# Drosophila melanogaster Protein ELYS homolog (Elys)

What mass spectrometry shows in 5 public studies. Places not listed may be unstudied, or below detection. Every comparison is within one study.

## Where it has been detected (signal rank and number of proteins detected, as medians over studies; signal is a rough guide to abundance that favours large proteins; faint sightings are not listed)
prepupa: #1400 of 6900 (1 study)
S2R+ cells: #1300 of 4200 (1 study)
larva: #1700 of 5000 (1 study)

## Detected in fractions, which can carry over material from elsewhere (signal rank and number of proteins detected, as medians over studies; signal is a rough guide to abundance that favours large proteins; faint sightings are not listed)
embryo, nuclear matrix: #69 of 1300 (1 study)
Kc167 cells, nucleus: #320 of 3600 (1 study)
embryo, nucleus: #490 of 3600 (1 study)